Title: Mus musculus Msmo1 – Methylsterol monooxygenase 1

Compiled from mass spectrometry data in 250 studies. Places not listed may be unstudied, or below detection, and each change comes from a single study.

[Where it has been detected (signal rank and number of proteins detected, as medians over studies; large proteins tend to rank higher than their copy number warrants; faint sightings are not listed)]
  granulosa cells  no. 130 of 3200 (1 study)
  intestinal organoids  no. 750 of 4600 (3 studies, 640 to 2000)
  intestinal epithelial cells  no. 1000 of 7300 (1 study)
  cancer-associated fibroblasts  no. 950 of 5500 (1 study)
  pancreatic cancer cells  no. 1100 of 7100 (1 study)
  T cells  no. 1300 of 7400 (1 study)
  colon (Mus musculus with Citrobacter rodentium)  no. 1100 of 4700 (1 study)
  CGR8 cells  no. 1200 of 6000 (1 study)
  gastric epithelial cells  no. 1100 of 4400 (1 study)
  cortical neurons  no. 1200 of 5500 (5 studies, 960 to 3400)
  dorsal root ganglion  no. 1600 of 8800 (2 studies, 1100 to 2000)
  astrocytes  no. 1400 of 6800 (2 studies, 1300 to 1500)
  BV-2 cells  no. 1500 of 6200 (3 studies, 1300 to 2900)
  hippocampal neurons  no. 1700 of 7300 (2 studies, 930 to 2400)
  IMG microglial cells  no. 1800 of 7700 (2 studies, 1500 to 2000)
  primary neurons  no. 1900 of 9200 (1 study)
  hematopoietic progenitor cells  no. 1800 of 6600 (1 study)
  CLU177 cells  no. 1400 of 4100 (1 study)
  pancreatic cancer organoids  no. 1700 of 5100 (1 study)
  retinal progenitor cells  no. 1700 of 4700 (1 study)
  Hepa 1-6 cells  no. 2100 of 7800 (1 study)
  gastruloids  no. 1700 of 5000 (1 study)
  cultured microglia  no. 2100 of 7000 (1 study)
  spinal cord neural stem cells  no. 1800 of 5400 (1 study)
  spinal cord stem cell cultures  no. 1800 of 4900 (1 study)
  embryonic fibroblasts  no. 2100 of 6400 (13 studies, middle half 1400 to 2500)
  MutuDC cells  no. 2200 of 6400 (1 study)
  colon  no. 2400 of 8200 (4 studies, 2200 to 5000)
  lymph node fibroblastic reticular cells  no. 1400 of 2800 (1 study)
  sciatic nerve  no. 2200 of 6400 (5 studies, 2100 to 4000)
  stomach  no. 2600 of 7700 (3 studies, 2000 to 3300)
  neural stem cells  no. 2300 of 6000 (2 studies, 960 to 3700)
  liver  no. 2200 of 5400 (47 studies, middle half 1500 to 2900)
  activated T cells  no. 1500 of 2300 (1 study)
  primary myoblasts  no. 2000 of 4100 (1 study)
  paw skin  no. 2600 of 6900 (2 studies, 2000 to 3300)
  pancreatic islets  no. 2900 of 8400 (3 studies, 1800 to 3100)
  small intestine  no. 2500 of 6000 (2 studies, 2300 to 2700)
  Ba/F3 cells  no. 2400 of 5300 (2 studies, 2000 to 2800)
  Neuro-2a cells  no. 2800 of 7200 (2 studies, 2100 to 3400)
  cortex  no. 2700 of 6700 (1 study)
  MEF cells  no. 2400 of 5100 (1 study)
  RAW264.7 cells  no. 2400 of 5300 (3 studies, 1600 to 4000)
  cortico-hippocampal neurons  no. 2000 of 3800 (1 study)
  intestine  no. 3000 of 8000 (1 study)
  colon epithelial cells  no. 2300 of 4700 (5 studies, 1500 to 3900)
  J774A.1 cells  no. 2600 of 5900 (1 study)
  cytotoxic T cells  no. 2800 of 6400 (4 studies, 2500 to 3300)
  brainstem  no. 2000 of 3300 (1 study)
  BMA3.1A7 cells  no. 2600 of 5500 (1 study)
  γδT17 cells  no. 2700 of 6100 (1 study)
  brain  no. 2900 of 6700 (9 studies, middle half 2000 to 3800)
  Hoxb8-derived macrophages  no. 2500 of 5100 (2 studies, 2500 to 2600)
  NIH-3T3 cells  no. 2700 of 5800 (4 studies, 2200 to 3100)
  calvarial osteoblasts  no. 2500 of 4800 (1 study)
  brain endothelial cells  no. 2700 of 5500 (3 studies, 2500 to 2800)
  T-cell blasts  no. 2400 of 4100 (1 study)
  lung fibroblasts  no. 3100 of 7100 (1 study)
  activated B cells  no. 3300 of 7800 (2 studies, 3100 to 3500)
  pancreatic epithelial cells  no. 2700 of 5400 (1 study)
  embryonic stem cells  no. 2700 of 5000 (16 studies, middle half 1700 to 3200)
  kidney  no. 3300 of 7400 (5 studies, 2200 to 4800)
  CD8+ T cells  no. 3200 of 6800 (8 studies, middle half 2800 to 4000)
  immortalized macrophages  no. 2700 of 4900 (1 study)
  ileum  no. 3100 of 6100 (1 study)
  small cell lung cancer cells  no. 3000 of 5700 (1 study)
  tenocytes  no. 3100 of 6200 (1 study)
  spinal cord  no. 2900 of 5300 (2 studies, 1700 to 4000)
  spinal cord macrophages  no. 3600 of 8400 (1 study)
  C2C12 cells  no. 3100 of 6100 (2 studies, 2200 to 4000)
  Th2 cells  no. 3400 of 7200 (2 studies, 3300 to 3400)
  MIN6 cells  no. 3600 of 8300 (1 study)
  immortalized bone marrow-derived macrophages  no. 3100 of 5700 (2 studies, 2500 to 3600)
  Hoxb8 progenitor cells  no. 2900 of 4800 (1 study)
  ovary  no. 3400 of 6900 (2 studies, 2700 to 4200)
  embryo head  no. 3600 of 7400 (1 study)
  large intestine  no. 3600 of 7300 (1 study)
  cerebellum  no. 3200 of 6000 (1 study)
  small intestine epithelium  no. 3000 of 4900 (1 study)
  distal colon  no. 3300 of 6000 (1 study)
  jejunum  no. 3800 of 7600 (2 studies, 1700 to 5900)
  bone marrow-derived macrophages  no. 3700 of 7200 (2 studies, 2100 to 5300)
  cardiac outflow tract  no. 3400 of 6200 (1 study)
  somites  no. 4000 of 7500 (1 study)
  head  no. 3500 of 5800 (1 study)
  podocytes  no. 4000 of 7400 (1 study)
  corpus callosum  no. 3400 of 5100 (2 studies, 2800 to 3900)
  NSC-34 cells  no. 3700 of 6300 (1 study)
  pluripotent stem cells  no. 4000 of 7000 (1 study)
  N9 microglia  no. 3800 of 6300 (1 study)
  lung  no. 4300 of 7900 (5 studies, 3900 to 4700)
  anterior presomitic mesoderm  no. 4200 of 7500 (1 study)
  microglia  no. 3800 of 6000 (3 studies, 1400 to 4300)
  proximal colon  no. 3800 of 5900 (1 study)
  liver sinusoidal endothelial cells  no. 3900 of 6500 (1 study)
  retina  no. 4200 of 7300 (3 studies, 2900 to 5100)
  striatum  no. 4300 of 7800 (1 study)
  testis  no. 4500 of 7800 (2 studies, 4200 to 4800)
  posterior presomitic mesoderm  no. 4400 of 7400 (1 study)
  spermatogonia  no. 4400 of 7300 (1 study)
  hypothalamus  no. 4500 of 7100 (3 studies, 3500 to 4500)
  hippocampus  no. 4500 of 7300 (7 studies, 2700 to 5800)
  kidney tubules  no. 4400 of 6600 (1 study)
  lymph node T cells  no. 4600 of 7000 (1 study)
  colon epithelium (Mus musculus with Citrobacter rodentium)  no. 4400 of 6300 (1 study)
  forebrain  no. 4900 of 7600 (1 study)
  thoracic aorta  no. 5000 of 7900 (1 study)
  thalamus  no. 5300 of 8800 (1 study)
  ML-1 cells  no. 4800 of 7000 (1 study)
  B cells  no. 5100 of 7500 (1 study)
  thymus  no. 5300 of 8000 (1 study)
  spleen  no. 5600 of 8500 (4 studies, 5200 to 5700)
  glomeruli  no. 6500 of 9700 (1 study)

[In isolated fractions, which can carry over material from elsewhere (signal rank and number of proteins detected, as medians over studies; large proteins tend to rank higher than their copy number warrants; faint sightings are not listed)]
  cortical neuron soma, soma  no. 890 of 5800 (1 study)
  J774 macrophages, light membranes  no. 720 of 3100 (1 study)
  bone marrow, membranes  no. 1300 of 8500 (1 study)
  cortical neuron neurites, neurites  no. 1100 of 4500 (1 study)
  mesothelial cells, membranes  no. 1800 of 6000 (1 study)
  liver, cytoplasm  no. 1900 of 6600 (1 study)

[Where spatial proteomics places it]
  endoplasmic reticulum and golgi apparatus  E14TG2a cells
  endoplasmic reticulum  cortical neurons

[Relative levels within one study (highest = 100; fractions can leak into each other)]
  BV-2 cells 100, cultured microglia 64, microglia 16
  small intestine 100, liver 77, stomach 55, large intestine 54, down to lung 23
  dorsal root ganglion 100, dorsal spinal cord 48, paw skin 45, sciatic nerve 32
  fractions of neural stem cells: nucleus 100, whole 55, cytosol 12
  fractions of 4T1 cells: 2800 g pellet 100, motile vesicles 85, blebbisomes 61, large extracellular vesicles 29, down to small extracellular vesicles 2

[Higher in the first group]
  primary B cells from mouse lymph nodes, activated in culture; LPS + IL-4 stimulation vs naive: 7.5-fold (n=3)
  primary B cells from mouse lymph nodes; activated vs naive: quantified only in Activated control (n=3)
  CD19+ B cells sorted from lymph nodes of adult C57BL/6 mice; LPS and IL-4 (24 h) vs naive: 10-fold (n=3)
  splenic CD23+ B cells from mice, purified and stimulated in vitro; TLR9 ligand added vs none, in wild-type B cells stimulated with anti-IgM and anti-CD40: 2.2-fold (n=4)
  splenic CD23+ B cells from mice, purified and stimulated in vitro; TLR9 ligand added vs none, in Rock1 knockout B cells stimulated with anti-IgM and anti-CD40: 2.4-fold (n=4)
  membrane fraction of bone marrow cells from INR leukemic mice cultured ex vivo; methyl beta-cyclodextrin (24 h) vs vehicle: 1.6-fold (n=3)
  CD8+ T cells from wild-type mice; CD3/CD28 stimulation for 48 h vs not stimulated, Foxk1 knockout: 4.1-fold (n=4)
  isolated colonic epithelial cells of mice; epithelial Dhps deletion vs floxed control, both infected with Citrobacter rodentium: 2.3-fold (n=3)
  EpCAM+ colonic epithelial cells sorted from distal colon of C57BL/6 mice; wild-type C. rodentium-attached cells (6 dpi) vs uninfected: 2.7-fold (n=3)
  EpCAM+ colonic epithelial cells sorted from distal colon of C57BL/6 mice; CRM12 C. rodentium-attached cells (6 dpi) vs uninfected: 2.6-fold (n=3)
  duodenum of adult MCPT5Cre x ST2f/f mast cell ST2 conditional knockout mice; Hpb infection (day 14) vs naive, in mast cell ST2 cKO mice: 1.9-fold (n=4)
  mouse embryonic stem cells (E14TG2a) differentiated towards epiblast-like cells; 48 h of epiblast-like cell induction vs untreated: 1.7-fold (n=4)
  mouse embryonic stem cells (E14TG2a) differentiated towards epiblast-like cells; 72 h of epiblast-like cell induction vs untreated: 1.9-fold (n=4)
  mouse E14Tg2a embryonic stem cells; epiblast-like stem cells (72 h) vs 2iL ground state: 1.9-fold (n=3)
  mouse E14Tg2a embryonic stem cells; PD0325901 only (CHIR99021 withdrawn) for 3 days vs 2iL: 1.6-fold (n=3)
  epiblast-like cells differentiated for 48 h from mouse J1 embryonic stem cells vs naive mouse J1 embryonic stem cells cultured in 2i/LIF; epiblast-like cells (48 h differentiation) vs naive embryonic stem cells, both wild type: 2.2-fold (n=3)
  mouse embryonic stem cell-derived gastruloids; 120 h vs 0 h: 1.7-fold (n=3)
  intestinal epithelial cells isolated from the colon of mice; wild-type Citrobacter rodentium infection vs uninfected: 1.5-fold (n=2)
  kidney of male mice; ischemia-reperfusion injury vs sham, both on control diet: 2.1-fold (n=3)
  kidney of male mice; ischemia-reperfusion injury vs sham, both on methionine-deprived diet: 2.7-fold (n=3)
  mitochondria isolated from liver of adult C3H/HeJ mice; DEN-induced tumor vs saline-treated liver: 2.8-fold (n=8)
  mitochondria isolated from liver of adult C3H/HeJ mice; DEN-induced tumor vs nontumor tissue of DEN-treated mice: 5.1-fold (n=9)
  liver of C57BL/6N-background mice; Apc/Smad4 intestinal cancer cachexia vs wild-type littermates, females: 1.6-fold (n=2)
  liver of C57BL/6N-background mice; Apc/Smad4 intestinal cancer cachexia vs wild-type littermates, males: 1.9-fold (n=2)
  liver of BALB/c nude mice; SEKI melanoma xenograft cachexia vs tumour-free controls, females: 2.5-fold (n=2)
  liver of BALB/c nude mice; SEKI melanoma xenograft cachexia vs tumour-free controls, males: 2.1-fold (n=2)
  liver tissue of adult male C57BL/6N mice on a high-fat diet; IMT vs vehicle, both on a high-fat diet: 1.8-fold (n=3)
  ultrapure mitochondria isolated from liver of adult male C57BL/6N mice on a high-fat diet; IMT vs vehicle, both on a high-fat diet: 3.3-fold (n=3)
  liver of adult male C57BL/6J mice; high-fat diet vs normal chow diet: 2.4-fold (n=2)
  livers of adult female mice after 24 h fasting; hepatocyte Tsc1 knockout with RagA GTP vs wild type: 1.5-fold (n=4)
  liver of mice; treadmill exercise training vs sedentary, both on a high-fat diet: 1.8-fold (n=8)
  quiescent primary lung fibroblasts from mice, grown to confluence in culture; 450 mOsm/l medium vs 350 mOsm/l control, both at 37 °C: 1.7-fold (n=2)
  cultured primary mouse mast cells; IL-4 and IL-33 vs untreated: 1.5-fold (n=4)
  cultured primary mouse mast cells; IgE, IL-4 and IL-33 vs untreated: 2.3-fold (n=4)
  mouse embryonic fibroblast (MEF) cells; osmotic stress (sucrose 450 mosm/L, 24 h) vs control medium, both mock transfected: 3.4-fold (n=5)
  mouse embryonic fibroblast (MEF) cells; osmotic stress (sucrose 450 mosm/L, 24 h) vs control medium, both Bpgm knockdown: 3.2-fold (n=5)
  CD11b-positive microglia isolated from cerebrum of mice; APP NL-G-F knock-in vs wild type, 12 months old: 1.6-fold (n=3)
  NIH3T3 mouse fibroblast stable clones expressing human Erk1; Erk1 R84S vs wild-type Erk1, day 3: 1.9-fold (n=3)
  NIH3T3 mouse fibroblast stable clones expressing human Erk1; Erk1 R84H vs wild-type Erk1, day 3: 2.5-fold (n=3)
  NIH 3T3 mouse fibroblasts embedded in 3D collagen type I matrices; anoxia vs normoxia, both in stiff collagen matrix: 1.7-fold (n=3)
  pancreas of mice; cerulein-induced acute pancreatitis vs sham: 1.6-fold (n=6)
  pancreatic islets of female mice; beta-cell Vps41 knockout vs floxed control: 2.2-fold (n=3)
  primary myoblasts isolated from mouse gastrocnemius muscle and expanded in culture; ERK inhibitor (24 h) vs DMSO: 2.2-fold (n=3)
  splenic B cells from adult C57BL/6J mice; fluvastatin pre-treatment vs none, both LPS + IL-4 in normal medium: 1.6-fold (n=4)
  splenic B cells from adult C57BL/6J mice; cholesterol-free vs normal medium, both LPS + IL-4: 2.1-fold (n=4)

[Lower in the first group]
  splenic B cells from Cd23-cre mice activated for 24 h on CD40L-expressing feeder cells with IL-4; Eif4a1 knockout vs wild type: 3-fold (n=3)
  mouse Ba/F3 cells expressing FLT3-ITD with the insertion in the juxtamembrane domain; quizartinib (24 h) vs untreated: 1.7-fold (n=4)
  mouse Ba/F3 cells expressing FLT3-ITD with the insertion in the tyrosine kinase domain; quizartinib (24 h) vs untreated: 1.8-fold (n=4)
  brain of C57BL/6J mice; 4 weeks vs 1 week of age: 1.7-fold (n=9)
  corpus callosum of mice; lysolecithin lesion at 14 dpi vs no injection: 1.7-fold (n=5)
  cultured mouse cells with wild-type ZNG1; Beng50 vs untreated, wild-type cells: 1.8-fold (n=4)
  cultured mouse cells with mutant ZNG1 vs cultured mouse cells with wild-type ZNG1; ZNG1 mutant vs wild type, both with Beng50: 2-fold (n=4)
  in vitro activated cytotoxic T lymphocytes from mouse, maintained in IL-2; Usp30 knockout vs wild type, IL-2 maintained: 1.7-fold (n=4)
  in vitro activated cytotoxic T lymphocytes from mouse, maintained in IL-2; Usp30 knockout vs wild type, both restimulated with anti-CD3 for 4.5 h: 1.6-fold (n=4)
  in vitro activated cytotoxic T lymphocytes from mouse, maintained in IL-2; Usp30 knockout vs wild type, both restimulated with anti-CD3 for 4.5 h plus cycloheximide: 1.9-fold (n=4)
  mouse embryonic fibroblasts and early iPSC colonies during reprogramming with Yamanaka factors; day 3 vs day 0 of reprogramming, CYLD-deficient: 2.1-fold (n=3)
  mouse E14Tg2a embryonic stem cells; serum/LIF steady state vs 2iL ground state: 1.6-fold (n=3)
  mouse EPP2 pancreatic cancer cells with doxycycline-induced Cas9; Elp3 knockout vs control, both DMSO: 1.8-fold (n=5)
  mouse EPP2 pancreatic cancer cells with doxycycline-induced Cas9; Ctu1 knockout vs control, both with 50 nM rapamycin: 2.1-fold (n=5)
  mouse EPP2 pancreatic cancer cells with doxycycline-induced Cas9; Elp3 knockout vs control, both with 50 nM rapamycin: 2.3-fold (n=5)
  mouse EPP2 pancreatic cancer cells with doxycycline-induced Cas9; 50 nM rapamycin (40 h) vs DMSO in Ctu1 knockout cells: 1.6-fold (n=5)
  mouse EPP2 pancreatic cancer cells with doxycycline-induced Cas9; 50 nM rapamycin (40 h) vs DMSO in Elp3 knockout cells: 2-fold (n=5)
  mouse embryonic stem cell-derived gastruloids; 48 h vs 0 h: 1.9-fold (n=3)
  mouse embryonic stem cell-derived gastruloids; 72 h vs 0 h: 2.1-fold (n=3)
  immortalized mouse macrophages with CRISPR MARCKS knockout; LPS (24 h) vs untreated, in MARCKS knockout cells: 1.5-fold (n=3)
  liver of mice; CDAHFD vs regular chow: 1.6-fold (n=6)
  liver of mice; 2% cholesterol vs none, both Coasy ASO on CDAHFD: 5.8-fold (n=6)
  liver of mice; HPRT1 DsiRNA lipid nanoparticles vs no lipid nanoparticles, wild type: 2.2-fold (n=3)
  liver of mice; partial hepatectomy vs control: 2-fold (n=7)
  liver of mice; high-fat diet vs normal chow diet: 3.1-fold (n=8)
  quiescent primary lung fibroblasts from mice, grown to confluence in culture; 32 °C vs 37 °C, both in 350 mOsm/l medium: 1.5-fold (n=2)
  mouse macrophages in culture; Neisseria OMVs (50 µg/mL, 24 h) vs PBS: 1.7-fold (n=3)
  mouse MBEC4 brain microvascular endothelial cells; low arginine vs normal arginine medium, both with DMSO: 1.9-fold (n=3)
  mouse MBEC4 brain microvascular endothelial cells; low arginine vs normal arginine medium, both with GCN2iB: 1.8-fold (n=3)
  sciatic nerve of C57BL/6J mice; 14-week-old vs 4-week-old females: 2.3-fold (n=3)
  sciatic nerve of 4-week-old female mice; spared nerve injury vs sham surgery, 14 days after: 1.9-fold (n=5)
  sciatic nerve of 4-week-old male mice; spared nerve injury vs sham surgery, 7 days after: 1.7-fold (n=6)
  sciatic nerve of 4-week-old male mice; spared nerve injury vs sham surgery, 14 days after: 2.6-fold (n=6)
  sorted male germ cells from mouse testis; zygotene vs leptotene spermatocytes: 3.3-fold (n=3)

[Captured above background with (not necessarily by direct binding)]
  streptavidin pull-downs of biotinylated proteins from BV-2 mouse microglia expressing TurboID alone vs streptavidin pull-downs of biotinylated proteins from untransduced BV-2 mouse microglia; TurboID-expressing cells vs untransduced cells, both with biotin and PBS: 4.2-fold (n=3)
  biotinylated proteins captured from hippocampal CA1 pyramidal neurons of mice; PSD95 intrabody-TurboID vs control TurboID, wild-type mice, 1 month: 2.4-fold (n=4)
  biotinylated proteins captured from hippocampal CA1 pyramidal neurons of mice; PSD95 intrabody-TurboID vs control TurboID, AppNL-G-F mice, 1 month: 2.4-fold (n=4)

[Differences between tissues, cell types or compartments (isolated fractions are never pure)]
  extracellular vesicles from mouse 4T1 breast cancer cells; MoVes vs small EVs: 36-fold higher (n=3)
  extracellular vesicles from mouse 4T1 breast cancer cells; MoVes vs large EVs: 2.6-fold higher (n=3)
  Mus musculus; brain capillary fraction vs whole brain lysate: 1.5-fold lower (n=4)
  Mus musculus; isolated brain endothelial cells vs full brain tissue: 1.8-fold higher (n=4)
  Mus musculus; dorsal spinal cord vs dorsal root ganglia: 2-fold lower (n=6)
  Mus musculus nuclear extract; kidney vs liver, ZT4: quantified only in Liver ZT4 (n=3)
  Mus musculus nuclear extract; kidney vs liver, ZT7: quantified only in Liver ZT7 (n=3)
  Mus musculus nuclear extract; lung vs liver, ZT10: quantified only in Liver ZT10 (n=3)
  mouse neural stem cells; nucleus vs cytosol: 6.9-fold higher (n=4)
  Mus musculus; pDC vs cDC1: quantified only in pDC (n=4)
  Mus musculus; pDC vs cDC2: 2.7-fold higher (n=4)